# PC 18:2_20:0

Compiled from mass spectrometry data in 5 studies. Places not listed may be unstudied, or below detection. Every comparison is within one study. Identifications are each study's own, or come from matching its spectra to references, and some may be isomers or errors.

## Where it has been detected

tongue (Homo sapiens); 1 study
blood plasma (Homo sapiens); 1 study
MCF-7 cells (Homo sapiens); 1 study
T-47D cells (Homo sapiens); 1 study
A549 cells (Homo sapiens); 1 study
heart (Mus musculus); 1 study

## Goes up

human MCF-7 breast cancer cells; palbociclib (200 nM, 7 days) vs DMSO: 1.5x (n=4)
human MCF-7 breast cancer cells; giredestrant plus palbociclib (7 days) vs DMSO: 1.7x (n=4)